## POR – NADPH--cytochrome P450 reductase in Sus scrofa

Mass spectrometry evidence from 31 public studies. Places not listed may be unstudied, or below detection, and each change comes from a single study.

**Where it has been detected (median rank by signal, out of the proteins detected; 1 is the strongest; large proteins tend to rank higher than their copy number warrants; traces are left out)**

- granulosa cells	#42 of 3700 (2 studies, 21 to 62)
- anterior pituitary cells	#380 of 6400 (1 study)
- jejunum	#310 of 3500 (1 study)
- bladder urothelium	#120 of 490 (1 study)
- duodenum	#340 of 3500 (1 study)
- stomach pylorus	#420 of 3000 (1 study)
- liver	#490 of 3700 (2 studies, 330 to 660)
- ileum	#500 of 3300 (1 study)
- endometrium	#670 of 5100 (1 study)
- pituitary gland	#790 of 6400 (1 study)
- liver	#390 of 1500 (1 study)
- IPEC-J2 cells (Sus scrofa with Salmonella enterica)	#480 of 2100 (1 study)
- IPEC-J2 cells	#550 of 2000 (1 study)
- cecum	#740 of 3500 (1 study)
- pancreatic ductal organoids	#1200 of 8300 (1 study)
- proximal colon	#820 of 3500 (1 study)
- distal colon	#870 of 3200 (1 study)
- breast	#760 of 2200 (1 study)
- lung lower lobe	#960 of 3200 (1 study)
- lung	#1200 of 4600 (1 study)
- lung upper lobe	#930 of 2900 (1 study)
- artery	#890 of 2100 (1 study)
- lung	#1300 of 4200 (2 studies, 1200 to 1400)
- adenohypophysis	#1000 of 2600 (1 study)
- caudate nucleus	#1500 of 5100 (1 study)
- kidney	#1200 of 3300 (1 study)
- cerebral cortex	#1500 of 4600 (1 study)
- pancreas	#1800 of 6500 (2 studies, 1400 to 2100)
- peripheral blood mononuclear cells	#1300 of 2800 (1 study)
- heart	#1000 of 1700 (1 study)
- airway leukocytes	#1300 of 2400 (1 study)
- longissimus dorsi muscle	#2400 of 5100 (1 study)
- heart left ventricle	#2400 of 3500 (1 study)

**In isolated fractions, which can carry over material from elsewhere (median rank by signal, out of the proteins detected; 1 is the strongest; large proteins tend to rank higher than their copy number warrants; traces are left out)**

- liver, microsomes	#100 of 1000 (2 studies, 50 to 150)
- liver, microsomes	#200 of 1600 (1 study)

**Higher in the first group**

- 6 months vs 0 months old, large-body Lijiang pigs — longissimus dorsi muscle of large-body Lijiang pigs — 1.6-fold (n=3)
- differentiated vs proliferating, DMD — satellite cells isolated from skeletal muscle of 3-day-old pigs and expanded in culture — 3.3-fold (n=4)

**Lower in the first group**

- 360 days vs 60 days of age — backfat of Ningxiang barrow pigs — 1.4-fold (n=3)
- postnatal day 1 vs adult — liver microsomes of Göttingen minipigs — 3-fold (n=4)
- gestational day 108 vs adult — liver microsomes of Göttingen minipigs — 3.3-fold (n=4)

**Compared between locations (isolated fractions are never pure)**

- jejunum vs proximal colon — gastrointestinal mucus of adult pig — 1.5-fold higher (n=3)